CELE_F23F1.6 (AA_permease_C domain-containing protein) in Caenorhabditis elegans

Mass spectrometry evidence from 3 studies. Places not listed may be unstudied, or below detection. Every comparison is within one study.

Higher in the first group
day 6 vs day 0, wild type [insoluble protein aggregates from Caenorhabditis elegans]: 1.9x (n=3)
adult day 12 vs adult day 2, both control RNAi [whole adult Caenorhabditis elegans worms fed E. coli HT115]: 2.3x (n=5)

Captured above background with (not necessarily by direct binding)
SUTU-7::TurboID pull-down vs SEC-61.B TurboID control [streptavidin pull-downs of biotinylated proteins from whole L4/young adult Caenorhabditis elegans MP3 strain]: quantified only in SUTU-7 bait (n=3)
SUTU-7::TurboID pull-down in maco-1 mutant vs SEC-61.B TurboID control [streptavidin pull-downs of biotinylated proteins from whole L4/young adult Caenorhabditis elegans MP3 strain]: quantified only in SUTU-7 in maco-1 mutant (n=3)